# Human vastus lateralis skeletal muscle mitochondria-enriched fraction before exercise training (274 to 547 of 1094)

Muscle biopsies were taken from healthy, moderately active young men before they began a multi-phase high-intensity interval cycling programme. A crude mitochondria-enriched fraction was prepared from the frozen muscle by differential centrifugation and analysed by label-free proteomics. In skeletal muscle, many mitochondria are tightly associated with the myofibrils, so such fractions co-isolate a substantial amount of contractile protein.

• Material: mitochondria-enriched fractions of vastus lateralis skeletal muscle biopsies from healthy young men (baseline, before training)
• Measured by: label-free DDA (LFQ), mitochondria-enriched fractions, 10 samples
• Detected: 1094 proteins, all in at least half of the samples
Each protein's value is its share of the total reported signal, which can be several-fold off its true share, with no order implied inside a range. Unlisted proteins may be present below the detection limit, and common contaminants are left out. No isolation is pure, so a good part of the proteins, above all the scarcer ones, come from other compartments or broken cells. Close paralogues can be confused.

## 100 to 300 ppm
AGL [P35573]; AHNAK [Q09666]; AK2 [P54819]; ALDH5A1 [P51649]; APOO [Q9BUR5]; BCL2L13 [Q9BXK5]; BDH1 [Q02338]; CACNA2D1 [P54289].
CD59 [P13987]; COL6A1 [P12109]; COQ6 [Q9Y2Z9]; COQ7 [Q99807]; CPT2 [P23786]; DGLUCY [Q7Z3D6]; EEF2 [P13639]; EPB41 [P11171].
EPB42 [P16452]; FGB [P02675]; FGG [P02679]; FHOD1 [Q9Y613]; FKBP3 [Q00688]; GFM1 [Q96RP9]; GLUD1/GLUD2 [P00367]; GYS1 [P13807].
H3-3A/H3-4/H3-5 [P84243]; HDHD5 [Q9BXW7]; HIBCH [Q6NVY1]; HSD17B10 [Q99714]; IARS2 [Q9NSE4]; IDH3G [P51553]; JPH1 [Q9HDC5]; KGD4 [P82909].
KLHL40 [Q2TBA0]; L2HGDH [Q9H9P8]; LONP1 [P36776]; MCU [Q8NE86]; MDH1 [P40925]; MPC2 [O95563]; MYBPH [Q13203]; MYH6 [P13533].
MYH9 [P35579]; NDUFA3 [O95167]; NDUFB6 [O95139]; NUBPL [Q8TB37]; PCLO [Q9Y6V0]; PERM1 [Q5SV97]; PLIN4 [Q96Q06]; PPIF [P30405].
PRDX5 [P30044]; PTGES2 [Q9H7Z7]; RTN2 [O75298]; RTN4 [Q9NQC3]; SCCPDH [Q8NBX0]; SMYD1 [Q8NB12]; SPEG [Q15772]; TMEM143 [Q96AN5].
TMOD4 [Q9NZQ9]; VIM [P08670].

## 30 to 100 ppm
ACAD8 [Q9UKU7]; ACAD9 [Q9H845]; ACADSB [P45954]; ACOT13 [Q9NPJ3]; ACOT9 [Q9Y305]; ACSF2 [Q96CM8]; ACYP2 [P14621]; ADHFE1 [Q8IWW8]; AGMAT [Q9BSE5]; AKR1B1 [P15121]; ALDH6A1 [Q02252]; ALDH9A1 [P49189]; ALDOC [P09972]; ANXA11 [P50995]; ANXA6 [P08133]; APOA1 [P02647]; APOH [P02749]; ATAD1 [Q8NBU5]; ATAD3A [Q9NVI7]; ATP1B1 [P05026]; ATP5IF1 [Q9UII2]; BAG3 [O95817]; BCAT2 [O15382]; BSG [P35613].
CA1 [P00915]; CA2 [P00918]; CACNA1S [Q13698]; CACNB1 [Q02641]; CAMK2A [Q9UQM7]; CAMK2B [Q13554]; CANX [P27824]; CAPN3 [P20807]; CARD19 [Q96LW7]; CD36 [P16671]; CDC42 [P60953]; CMA1 [P23946]; CMBL [Q96DG6]; CMYA5 [Q8N3K9]; COA3 [Q9Y2R0]; COL1A2 [P08123]; COL6A2 [P12110]; COQ10A [Q96MF6]; COQ3 [Q9NZJ6]; CORO6 [Q6QEF8]; COX7A2 [P14406]; CPA3 [P15088]; CRYZ [Q08257]; CYB5B [O43169].
DBT [P11182]; DCN [P07585]; DCXR [Q7Z4W1]; DEFA3/DEFA1 [P59666]; DNAJA3 [Q96EY1]; DNAJC11 [Q9NVH1]; EHD2 [Q9NZN4]; EIF5A/EIF5A2/EIF5AL1 [P63241]; ENDOG [Q14249]; EPHX1 [P07099]; FECH [P22830]; FGA [P02671]; FHL3 [Q13643]; FIS1 [Q9Y3D6]; FKBP1A [P62942]; FLNA [P21333]; GDI2 [P50395]; GOT1 [P17174]; GPX1 [P07203]; GPX4 [P36969]; GRHPR [Q9UBQ7]; GSN [P06396]; GSTK1 [Q9Y2Q3]; H1-4/H1-2/H1-3 [P10412].
HAGH [Q16775]; HCCS [P53701]; HIGD1A [Q9Y241]; HINT2 [Q9BX68]; HNRNPA2B1 [P22626]; HRC [P23327]; HSP90AB1 [P08238]; HSPA2 [P54652]; HSPA5 [P11021]; HSPB1 [P04792]; HSPB6 [O14558]; HSPB7 [Q9UBY9]; HSPG2 [P98160]; IGHA1 [P01876]; IGHG2 [P01859]; IGHG3 [P01860]; IGHG4 [P01861]; IGHM [P01871]; IGLC3/IGLC2/IGLC6 [P0DOY3]; ISOC2 [Q96AB3]; IVD [P26440]; JPH2 [Q9BR39]; JSRP1 [Q96MG2]; LAP3 [P28838].
LDHD [Q86WU2]; LETM1 [O95202]; LGALS1 [P09382]; MAP4 [P27816]; MAPT [P10636]; MCCC1 [Q96RQ3]; MCCC2 [Q9HCC0]; ME2 [P23368]; MECR [Q9BV79]; MFN2 [O95140]; MICOS13 [Q5XKP0]; MPC1 [Q9Y5U8]; MRPL12 [P52815]; MRPS22 [P82650]; MSN [P26038]; MT-ND1 [P03886]; MUSTN1 [Q8IVN3]; MYH14 [Q7Z406]; MYL12A/MYL12B [P19105]; MYLK2 [Q9H1R3]; MYO18A [Q92614]; MYOZ2 [Q9NPC6]; MYOZ3 [Q8TDC0]; NDUFB2 [O95178].
NDUFV3 [P56181]; NIPSNAP3B [Q9BS92]; NLRX1 [Q86UT6]; NME2/NME2P1 [P22392]; OCIAD1 [Q9NX40]; P4HB [P07237]; PACSIN3 [Q9UKS6]; PARK7 [Q99497]; PBXIP1 [Q96AQ6]; PCBD2 [Q9H0N5]; PCBP1 [Q15365]; PCCA [P05165]; PCCB [P05166]; PCMT1 [P22061]; PCYOX1 [Q9UHG3]; PDK2 [Q15119]; PDLIM7 [Q9NR12]; PITRM1 [Q5JRX3]; PLG [P00747]; PLGRKT [Q9HBL7]; PLIN3 [O60664]; PPIA [P62937]; PPP1CB/PPP1CC/PPP1CA [P62140]; PPP1R3A [Q16821].
PRDX6 [P30041]; PSAP [P07602]; PTCD3 [Q96EY7]; PYURF [Q96I23]; RAB10 [P61026]; RAB2A [P61019]; RAB7A [P51149]; RHOA/RHOC [P61586]; RPL4 [P36578]; RPL6 [Q02878]; RPL7 [P18124]; RPLP0/RPLP0P6 [P05388]; RPN1 [P04843]; RPS27A/UBA52/UBB/… [P62979]; RPS3 [P23396]; RTN4IP1 [Q8WWV3]; SBDS [Q9Y3A5]; SDHC [Q99643]; SGCA [Q16586]; SLC2A1 [P11166]; SLIRP [Q9GZT3]; SMTNL1 [A8MU46]; SOD2 [P04179]; SPG7 [Q9UQ90].
SPTAN1 [Q13813]; SPTBN1 [Q01082]; SSBP1 [Q04837]; STBD1 [O95210]; STOM [P27105]; STOML2 [Q9UJZ1]; SUCLG2 [Q96I99]; SYNPO [Q8N3V7]; SYNPO2L [Q9H987]; TACO1 [Q9BSH4]; TCAP [O15273]; TECR [Q9NZ01]; TFAM [Q00059]; TIMM13 [Q9Y5L4]; TIMM21 [Q9BVV7]; TIMM44 [O43615]; TIMM50 [Q3ZCQ8]; TMEM11 [P17152]; TMEM38A [Q9H6F2]; TMOD1 [P28289]; TOMM70 [O94826]; TPSAB1/TPSB2 [Q15661]; TPT1 [P13693]; TRAP1 [Q12931].
TST [Q16762]; TUBA4A [P68366]; UBE2N/UBE2NL [P61088]; UGP2 [Q16851]; UQCC6 [Q69YU5]; VAPA [Q9P0L0]; VCL [P18206]; XIRP1 [Q702N8]; YBX3 [P16989]; YWHAE [P62258]; YWHAG [P61981].

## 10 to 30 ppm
BCKDHA [P12694]; CAMK2D [Q13557]; CAVIN1 [Q6NZI2]; DAP3 [P51398]; DMAC2L [Q99766]; HSD17B8 [Q92506]; HTRA2 [O43464]; LMOD3 [Q0VAK6]; MAVS [Q7Z434]; MTX1 [Q13505]; NDUFAF2 [Q8N183]; OLA1 [Q9NTK5]; TUBB [P07437].